# ACA10 – Calcium-transporting ATPase 10, plasma membrane-type, Arabidopsis thaliana

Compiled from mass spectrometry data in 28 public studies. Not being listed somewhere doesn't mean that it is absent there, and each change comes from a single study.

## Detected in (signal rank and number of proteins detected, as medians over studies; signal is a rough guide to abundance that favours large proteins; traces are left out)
- root [no. 1500 of 5700 (6 studies, 1400 to 2200)]
- leaf epidermis (Arabidopsis thaliana with Fusarium graminearum) [no. 1400 of 3600 (1 study)]
- leaf [no. 1700 of 3700 (1 study)]
- leaf epidermis [no. 1700 of 3700 (1 study)]
- seed [no. 2600 of 7800 (1 study)]
- cultured cells [no. 2100 of 5100 (2 studies, 1100 to 3200)]
- shoot [no. 2500 of 6000 (3 studies, 1600 to 2600)]
- seedling [no. 2800 of 5800 (5 studies, 2000 to 4000)]
- mature pollen [no. 2400 of 3700 (1 study)]
- cell suspension culture [no. 3200 of 4800 (1 study)]
- whole plant [no. 3500 of 5600 (4 studies, 2200 to 7100)]

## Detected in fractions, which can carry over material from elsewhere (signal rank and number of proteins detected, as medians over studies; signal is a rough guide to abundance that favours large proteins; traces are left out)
- root, plasma membrane [no. 190 of 4800 (1 study)]
- cultured cells, clathrin-coated vesicles [no. 540 of 3400 (1 study)]

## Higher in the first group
- pNHP1 line vs wild type, in leaves of 28-day-old Arabidopsis thaliana plants: 2.8-fold (n=3)
- pNHP2 line vs wild type, in leaves of 28-day-old Arabidopsis thaliana plants: 2.1-fold (n=3)
- 48 h white light vs 0 h (etiolated), in whole seedlings of Arabidopsis thaliana Col-0 grown 3 days in the dark: 3.6-fold (n=3)
- 72 h white light vs 0 h (etiolated), in whole seedlings of Arabidopsis thaliana Col-0 grown 3 days in the dark: 5.4-fold (n=3)
- 96 h white light vs 0 h (etiolated), in whole seedlings of Arabidopsis thaliana Col-0 grown 3 days in the dark: 6-fold (n=3)
- carbon starvation vs control with carbon, in Arabidopsis thaliana Col-0 plants: 2.7-fold (n=4)
- nitrogen starvation vs control with nitrogen, in atg7 knockout, in Arabidopsis thaliana plants: 1.6-fold (n=4)

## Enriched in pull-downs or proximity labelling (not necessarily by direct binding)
- FER-GFP pull-down vs Lti6b-GFP pull-down, both infected with powdery mildew, in anti-GFP pull-downs from rosettes of 5-week-old Arabidopsis thaliana Col-0 plants: 2.5-fold (n=4)
- AHA-labelled click enrichment vs no-AHA control, in click-enriched newly synthesized proteins from Arabidopsis thaliana seedlings: 3.1-fold (n=4)
- TurboID-YFP-LTI6b pull-down vs untagged rhm1-1 background, in streptavidin pull-downs from biotin-treated rhm1-1 mutant seedlings expressing TurboID-YFP-LTI6b vs streptavidin pull-downs from biotin-treated rhm1-1 mutant seedlings without TurboID construct: quantified only in LTI6b in rhm1-1 (n=3)